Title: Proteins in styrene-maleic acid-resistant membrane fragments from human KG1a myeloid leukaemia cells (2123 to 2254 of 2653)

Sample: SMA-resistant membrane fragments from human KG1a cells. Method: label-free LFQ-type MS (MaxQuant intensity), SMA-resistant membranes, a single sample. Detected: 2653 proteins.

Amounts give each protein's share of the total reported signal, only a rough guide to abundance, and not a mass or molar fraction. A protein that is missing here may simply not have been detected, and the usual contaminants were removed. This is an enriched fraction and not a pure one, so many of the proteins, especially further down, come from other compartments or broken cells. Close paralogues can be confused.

• Large neutral amino acids transporter small subunit 3 (SLC43A1) [O75387]: 8.3 ppm, annotated in: cell membrane and apical cell membrane
• Serine/threonine-protein kinase PAK 1 (PAK1) [Q13153]: 8.3 ppm, annotated in: cytoplasm and cell junction
• Small ubiquitin-related modifier 3 (SUMO3) [P55854]: 8.3 ppm, annotated in: cytoplasm and nucleus
• Solute carrier family 12 member 7 (SLC12A7) [Q9Y666]: 8.3 ppm, annotated in: cell membrane
• Cell growth-regulating nucleolar protein (LYAR) [Q9NX58]: 8.3 ppm, annotated in: nucleus and nucleolus
• Glucose-induced degradation protein 8 homolog (GID8) [Q9NWU2]: 8.2 ppm, annotated in: cytoplasm and nucleus
• Kanadaptin (SLC4A1AP) [Q9BWU0]: 8.2 ppm, annotated in: nucleus and cytoplasm
• Bromodomain-containing protein 2 (BRD2) [P25440]: 8.2 ppm, annotated in: nucleus and chromosome
• Protein FAM136A (FAM136A) [Q96C01]: 8.2 ppm
• Nucleoside diphosphate kinase 3 (NME3) [Q13232]: 8.2 ppm, annotated in: mitochondrion and cytoplasm
• Large ribosomal subunit protein mL54 (MRPL54) [Q6P161]: 8.2 ppm, annotated in: mitochondrion
• Interferon-induced, double-stranded RNA-activated protein kinase (EIF2AK2) [P19525]: 8.1 ppm, annotated in: cytoplasm and nucleus
• Notchless protein homolog 1 (B4E074): 8.1 ppm
• Man(5)GlcNAc(2)-PP-dolichol translocation protein RFT1 (RFT1) [Q96AA3]: 8.1 ppm, annotated in: endoplasmic reticulum
• Polymerase delta-interacting protein 2 (POLDIP2) [Q9Y2S7]: 8.1 ppm, annotated in: mitochondrion and nucleus
• E3 ubiquitin-protein ligase NEDD4 (NEDD4) [H0Y8X6]: 8.1 ppm
• Microtubule-associated protein 1S (MAP1S) [Q66K74]: 8.1 ppm, annotated in: nucleus and cytoplasm
• Semenogelin-1 (SEMG1) [P04279]: 8.1 ppm, annotated in: secreted
• NADPH--cytochrome P450 reductase (POR) [P16435]: 8.1 ppm, annotated in: endoplasmic reticulum
• DDRGK domain-containing protein 1 (DDRGK1) [Q96HY6]: 8.1 ppm, annotated in: endoplasmic reticulum
• Pancreatic adenocarcinoma up-regulated factor (ZG16B) [Q96DA0]: 8.1 ppm, annotated in: secreted and cytoplasm
• Dynactin subunit 1 (DCTN1) [Q14203]: 8 ppm, annotated in: cytoplasm and cytoskeleton
• Mitochondrial intermembrane space import and assembly protein 40 (CHCHD4) [Q8N4Q1]: 8 ppm, annotated in: mitochondrion
• Solute carrier family 38 member 10 (SLC38A10) [Q9HBR0]: 8 ppm, annotated in: membrane
• Zinc finger protein 469 (ZNF469) [Q96JG9]: 7.9 ppm, annotated in: nucleus
• Structural maintenance of chromosomes flexible hinge domain-containing protein 1 (SMCHD1) [A6NHR9]: 7.9 ppm, annotated in: chromosome
• Succinate--CoA ligase [ADP-forming] subunit beta, mitochondrial (SUCLA2) [Q9P2R7]: 7.9 ppm, annotated in: mitochondrion
• Oxygen-dependent coproporphyrinogen-III oxidase, mitochondrial (CPOX) [P36551]: 7.9 ppm, annotated in: mitochondrion
• Probable ATP-dependent RNA helicase DDX47 (DDX47) [Q9H0S4]: 7.9 ppm, annotated in: nucleus and nucleolus
• Integrin beta-3 (ITGB3) [P05106]: 7.9 ppm, annotated in: cell membrane and cell projection
• Arfaptin-2 (ARFIP2) [P53365]: 7.9 ppm, annotated in: Golgi
• Pyruvate kinase (PKM2) [Q504U3]: 7.9 ppm
• Brain and acute leukemia cytoplasmic protein (BAALC) [Q8WXS3]: 7.8 ppm, annotated in: cytoplasm and synapse
• Golgin A8 family member N (GOLGA8N) [A0A1B0GV12]: 7.8 ppm
• Neuroplastin (NPTN) [Q9Y639]: 7.8 ppm, annotated in: cell membrane and postsynaptic density
• Rho GTPase-activating protein 30 (ARHGAP30) [Q7Z6I6]: 7.8 ppm, annotated in: cytoplasmic vesicle
• THO complex subunit 2 (THOC2) [Q8NI27]: 7.7 ppm, annotated in: nucleus and cytoplasm
• Sodium/potassium-transporting ATPase subunit beta-1 (ATP1B1) [P05026]: 7.7 ppm, annotated in: cell membrane and apical cell membrane
• BMP-2-inducible protein kinase (BMP2K) [Q9NSY1]: 7.7 ppm, annotated in: nucleus
• Cytochrome c oxidase assembly factor 4 homolog, mitochondrial (COA4) [Q9NYJ1]: 7.7 ppm, annotated in: mitochondrion
• Lysosome membrane protein 2 (SCARB2) [Q14108]: 7.7 ppm, annotated in: lysosome
• Tropomodulin-1 (TMOD1) [P28289]: 7.6 ppm, annotated in: cytoplasm and cytoskeleton
• Small ribosomal subunit protein mS34 (MRPS34) [P82930]: 7.6 ppm, annotated in: mitochondrion
• DNM1L [D3DUW7]: 7.5 ppm
• RUN and FYVE domain-containing protein 1 (RUFY1) [Q96T51]: 7.5 ppm, annotated in: early endosome membrane
• T-cell surface protein tactile (CD96) [P40200]: 7.5 ppm, annotated in: membrane
• Cyclin-G-associated kinase (GAK) [O14976]: 7.5 ppm, annotated in: cytoplasm and perinuclear region
• AP2-associated protein kinase 1 (AAK1) [Q2M2I8]: 7.5 ppm, annotated in: cell membrane and membrane
• Centrosomal protein of 170 kDa (CEP170) [Q5SW79]: 7.5 ppm, annotated in: cytoplasm and cytoskeleton
• Mitochondrial-processing peptidase subunit alpha (PMPCA) [Q10713]: 7.4 ppm, annotated in: mitochondrion
• 45 kDa calcium-binding protein (SDF4) [Q9BRK5]: 7.4 ppm, annotated in: Golgi and cytoplasm
• Isoleucine--tRNA ligase, mitochondrial (IARS2) [Q9NSE4]: 7.4 ppm, annotated in: mitochondrion
• Protein NDRG1 (NDRG1) [Q92597]: 7.4 ppm, annotated in: cytoplasm and cytosol
• Acyl-CoA-binding domain-containing protein 6 (ACBD6) [Q9BR61]: 7.4 ppm, annotated in: cytoplasm and nucleus
• Histone deacetylase complex subunit SAP18 (SAP18) [O00422]: 7.4 ppm, annotated in: nucleus and cytoplasm
• Leucine-rich repeat flightless-interacting protein 2 (LRRFIP2) [Q9Y608]: 7.3 ppm
• YTH domain-containing family protein 1 (YTHDF1) [Q9BYJ9]: 7.3 ppm, annotated in: cytoplasm and p-body
• Chromobox protein homolog 5 (CBX5) [P45973]: 7.3 ppm, annotated in: nucleus and chromosome
• Replication factor C subunit 5 (RFC5) [P40937]: 7.3 ppm, annotated in: nucleus
• Integrin alpha-4 (ITGA4) [P13612]: 7.3 ppm, annotated in: membrane
• Tether containing UBX domain for GLUT4 (ASPSCR1) [Q9BZE9]: 7.2 ppm, annotated in: endomembrane system and endoplasmic reticulum
• V-type proton ATPase subunit d 1 (ATP6V0D1) [P61421]: 7.2 ppm, annotated in: membrane and lysosome
• Cytoplasmic dynein 1 light intermediate chain 2 (DYNC1LI2) [O43237]: 7.2 ppm, annotated in: cytoplasm and cytoskeleton
• TBC1 domain family member 4 (TBC1D4) [O60343]: 7.2 ppm, annotated in: cytoplasm
• Small ribosomal subunit protein uS2m (MRPS2) [Q9Y399]: 7.2 ppm, annotated in: mitochondrion
• Rab-like protein 6 (RABL6) [Q3YEC7]: 7.2 ppm, annotated in: cytoplasm and nucleus
• Acyl-coenzyme A thioesterase 13 (ACOT13) [Q9NPJ3]: 7.2 ppm, annotated in: cytoplasm and cytosol
• Transmembrane protein 192 (TMEM192) [Q8IY95]: 7.2 ppm, annotated in: lysosome and late endosome
• Chromatin accessibility complex protein 1 (CHRAC1) [Q9NRG0]: 7.2 ppm, annotated in: nucleus
• Large ribosomal subunit protein mL55 (MRPL55) [Q7Z7F7]: 7.1 ppm, annotated in: mitochondrion
• EKC/KEOPS complex subunit TP53RK (TP53RK) [Q96S44]: 7.1 ppm, annotated in: cytoplasm and nucleus
• IGH c3867_heavy_IGHV3-7_IGHD3-10_IGHJ6 (A0A7S5C533): 7.1 ppm
• Arf-GAP with Rho-GAP domain, ANK repeat and PH domain-containing protein 1 (ARAP1) [Q96P48]: 7.1 ppm, annotated in: cytoplasm and Golgi
• RNA-binding protein 10 (RBM10) [P98175]: 7.1 ppm, annotated in: nucleus
• NADH dehydrogenase [ubiquinone] 1 alpha subcomplex assembly factor 4 (NDUFAF4) [Q9P032]: 7.1 ppm, annotated in: mitochondrion and membrane
• Lipid scramblase CLPTM1L (CLPTM1L) [Q96KA5]: 7 ppm, annotated in: endoplasmic reticulum
• Glutathione S-transferase Mu 1 (GSTM1) [P09488]: 7 ppm, annotated in: cytoplasm
• Mitochondrial disaggregase (CLPB) [Q9H078]: 7 ppm, annotated in: mitochondrion
• RNA polymerase II-associated protein 3 (RPAP3) [Q9H6T3]: 7 ppm
• NADH dehydrogenase [ubiquinone] 1 alpha subcomplex subunit 1 (NDUFA1) [O15239]: 7 ppm, annotated in: mitochondrion
• Isocitrate dehydrogenase [NAD] subunit beta, mitochondrial (IDH3B) [O43837]: 7 ppm, annotated in: mitochondrion
• Adenylosuccinate synthetase isozyme 2 (ADSS2) [P30520]: 6.9 ppm, annotated in: cytoplasm and mitochondrion
• DNA-directed RNA polymerase I subunit RPA34 (POLR1G) [O15446]: 6.9 ppm, annotated in: nucleus and nucleolus
• Glycogen synthase kinase-3 alpha (GSK3A) [P49840]: 6.9 ppm
• Protein CUSTOS (CUSTOS) [Q96C57]: 6.9 ppm, annotated in: nucleus
• Chromosome transmission fidelity protein 18 homolog (CHTF18) [Q8WVB6]: 6.9 ppm, annotated in: nucleus
• Replication factor C subunit 1 (RFC1) [P35251]: 6.9 ppm, annotated in: nucleus
• Pre-mRNA-splicing regulator WTAP (WTAP) [Q15007]: 6.9 ppm, annotated in: nucleus and nucleoplasm
• GTPase IMAP family member 1 (GIMAP1) [Q8WWP7]: 6.9 ppm, annotated in: endoplasmic reticulum and Golgi
• Peptidyl-tRNA hydrolase 2, mitochondrial (PTRH2) [Q9Y3E5]: 6.8 ppm, annotated in: mitochondrion
• Protein max (MAX) [P61244]: 6.8 ppm, annotated in: nucleus and cell projection
• Dehydrogenase/reductase SDR family member 7 (DHRS7) [Q9Y394]: 6.8 ppm, annotated in: endoplasmic reticulum
• Zinc finger RNA-binding protein (ZFR) [Q96KR1]: 6.8 ppm, annotated in: nucleus and cytoplasm
• Vesicle-associated membrane protein 5 (VAMP5) [O95183]: 6.8 ppm, annotated in: cell membrane and endomembrane system
• 5'-AMP-activated protein kinase catalytic subunit alpha-1 (PRKAA1) [Q13131]: 6.8 ppm, annotated in: cytoplasm and nucleus
• Ataxin-7-like protein 3B (ATXN7L3B) [Q96GX2]: 6.8 ppm, annotated in: cytoplasm
• 4'-phosphopantetheine phosphatase (PANK4) [Q9NVE7]: 6.8 ppm, annotated in: cytoplasm
• E3 ubiquitin-protein ligase CBL (CBL) [P22681]: 6.8 ppm, annotated in: cytoplasm and cell membrane
• Superkiller complex protein 2 (SKIC2) [Q15477]: 6.8 ppm, annotated in: nucleus and cytoplasm
• Regulation of nuclear pre-mRNA domain-containing protein 1A (RPRD1A) [Q96P16]: 6.7 ppm, annotated in: nucleus
• Cleavage and polyadenylation specificity factor subunit 2 (CPSF2) [Q9P2I0]: 6.7 ppm, annotated in: nucleus
• 2-oxoglutarate dehydrogenase complex component E1 (OGDH) [Q02218]: 6.7 ppm, annotated in: mitochondrion and nucleus
• D-aminoacyl-tRNA deacylase 1 (DTD1) [Q8TEA8]: 6.7 ppm, annotated in: nucleus and cytoplasm
• Transport and Golgi organization protein 1 homolog (MIA3) [Q5JRA6]: 6.6 ppm, annotated in: endoplasmic reticulum
• GRB2-related adapter protein 2 (GRAP2) [O75791]: 6.6 ppm, annotated in: nucleus and cytoplasm
• Tight junction protein 2 (TJP2) [Q9UDY2]: 6.6 ppm, annotated in: cell junction and adherens junction
• Sorting and assembly machinery component 50 homolog (SAMM50) [Q9Y512]: 6.6 ppm, annotated in: mitochondrion and cytoplasm
• Endoplasmic reticulum junction formation protein lunapark (LNPK) [Q9C0E8]: 6.6 ppm, annotated in: endoplasmic reticulum
• PHD finger-like domain-containing protein 5A (PHF5A) [Q7RTV0]: 6.6 ppm, annotated in: nucleus
• RNA-binding protein 26 (RBM26) [Q5T8P6]: 6.5 ppm
• Dynein axonemal assembly factor 5 (DNAAF5) [Q86Y56]: 6.5 ppm, annotated in: cytoplasm and dynein axonemal particle
• ADP-ribosylation factor-like protein 6-interacting protein 4 (ARL6IP4) [Q66PJ3]: 6.5 ppm, annotated in: nucleus and nucleolus
• DNA polymerase delta catalytic subunit (POLD1) [P28340]: 6.5 ppm, annotated in: nucleus
• TRAF2 and NCK-interacting protein kinase (TNIK) [Q9UKE5]: 6.4 ppm, annotated in: nucleus and cytoplasm
• NADH dehydrogenase [ubiquinone] 1 alpha subcomplex assembly factor 2 (NDUFAF2) [Q8N183]: 6.4 ppm, annotated in: mitochondrion
• Pachytene checkpoint protein 2 homolog (TRIP13) [Q15645]: 6.4 ppm
• Capping protein-inhibiting regulator of actin dynamics (CRACD) [Q6ZU35]: 6.4 ppm, annotated in: cytoplasm and cytosol
• Vesicle-associated membrane protein 3 (VAMP3) [Q15836]: 6.4 ppm, annotated in: early endosome membrane and recycling endosome membrane
• Chromatin assembly factor 1 subunit A (CHAF1A) [Q13111]: 6.4 ppm, annotated in: nucleus
• Malonate--CoA ligase ACSF3, mitochondrial (ACSF3) [Q4G176]: 6.4 ppm, annotated in: mitochondrion
• MHC class II regulatory factor RFX1 (RFX1) [P22670]: 6.4 ppm, annotated in: nucleus
• Delta-1-pyrroline-5-carboxylate dehydrogenase, mitochondrial (ALDH4A1) [P30038]: 6.3 ppm, annotated in: mitochondrion
• Myoglobin (MB) [P02144]: 6.3 ppm, annotated in: cytoplasm and sarcoplasm
• Syntaxin-binding protein 3 (STXBP3) [O00186]: 6.3 ppm, annotated in: cytoplasm and cytosol
• Melanoma inhibitory activity protein 2 (MIA2) [Q96PC5]: 6.3 ppm, annotated in: endoplasmic reticulum
• Vacuolar protein sorting-associated protein 37B (VPS37B) [Q9H9H4]: 6.2 ppm, annotated in: late endosome membrane
• Immunoglobulin J chain (JCHAIN) [P01591]: 6.2 ppm, annotated in: secreted
• Maspardin (SPG21) [Q9NZD8]: 6.2 ppm, annotated in: cytoplasm and cytosol
• Serine/threonine-protein phosphatase PP1-beta catalytic subunit (PPP1CB) [P62140]: 6.1 ppm, annotated in: cytoplasm and nucleus
• Scavenger receptor class F member 1 (SCARF1) [Q14162]: 6.1 ppm, annotated in: membrane
• Large ribosomal subunit protein bL9m (MRPL9) [Q9BYD2]: 6.1 ppm, annotated in: mitochondrion
• RRP12-like protein (RRP12) [Q5JTH9]: 6.1 ppm, annotated in: nucleus and nucleolus